# Gallus gallus NP_001244213.1 – actin-related protein 2/3 complex subunit 4

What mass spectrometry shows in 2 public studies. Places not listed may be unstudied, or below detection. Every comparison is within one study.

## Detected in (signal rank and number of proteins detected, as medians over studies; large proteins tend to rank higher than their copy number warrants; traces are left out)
DF-1 cells (Gallus gallus with Infectious bursal disease virus) [rank 280 of 2900 (1 study)]
DF-1 cells [rank 320 of 2800 (1 study)]
egg tooth [rank 490 of 1400 (1 study)]
upper beak epithelium [rank 550 of 1500 (1 study)]